== guaD, Guanine deaminase in Pseudomonas putida ==

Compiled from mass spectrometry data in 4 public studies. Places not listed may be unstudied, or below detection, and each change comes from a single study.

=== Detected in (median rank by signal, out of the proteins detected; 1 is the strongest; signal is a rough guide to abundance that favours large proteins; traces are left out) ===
cultured cells — #1000 of 2600 (4 studies, 770 to 1300)

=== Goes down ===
CRISPRi PP_0368+PP_0528+PP_0812 vs control strain — Pseudomonas putida KT2440 CRISPRi strains engineered for isoprenol production — 3.7x (n=3)
CRISPRi PP_0751+PP_4191 vs control strain — Pseudomonas putida KT2440 CRISPRi strains engineered for isoprenol production — 1.7x (n=3)
CRISPRi PP_0812+PP_0813 vs control strain — Pseudomonas putida KT2440 CRISPRi strains engineered for isoprenol production — 1.5x (n=3)
CRISPRi PP_0812+PP_2136 vs control strain — Pseudomonas putida KT2440 CRISPRi strains engineered for isoprenol production — 1.5x (n=3)
CRISPRi PP_0814+PP_0815+PP_1506 vs control strain — Pseudomonas putida KT2440 CRISPRi strains engineered for isoprenol production — 1.9x (n=3)